## htpX (Protease HtpX homolog), Bordetella pertussis

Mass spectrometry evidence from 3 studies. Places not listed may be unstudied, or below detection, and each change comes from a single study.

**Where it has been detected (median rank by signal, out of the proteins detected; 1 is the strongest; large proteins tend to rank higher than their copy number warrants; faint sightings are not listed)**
• cultured cells [#370 of 1900 (2 studies, 250 to 500)]

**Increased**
• Bordetella pertussis Tohama I cultured in Steiner-Scholte medium | hfq deletion vs wild type, both in iron-replete medium | 5.7-fold (n=4)

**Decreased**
• Bordetella pertussis Tohama I cultured in Steiner-Scholte medium | iron-depleted vs iron-replete medium, hfq mutant | 6.5-fold (n=4)